**FI03653p (Dmel\CG6230) in Drosophila melanogaster**

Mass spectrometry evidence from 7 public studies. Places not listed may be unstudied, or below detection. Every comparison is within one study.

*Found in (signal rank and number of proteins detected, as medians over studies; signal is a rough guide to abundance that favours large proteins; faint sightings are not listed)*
- testis — no. 1100 of 5700 (1 study)
- prepupa — no. 1700 of 6900 (1 study)
- larva — no. 1600 of 5100 (2 studies, 1100 to 2100)
- head — no. 2300 of 5100 (2 studies, 2100 to 2600)

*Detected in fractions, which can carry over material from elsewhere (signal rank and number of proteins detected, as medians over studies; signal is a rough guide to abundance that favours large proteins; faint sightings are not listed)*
- Kc167 cells, nucleus — no. 320 of 3600 (1 study)
- S2 cells, lipid droplets — no. 430 of 4100 (1 study)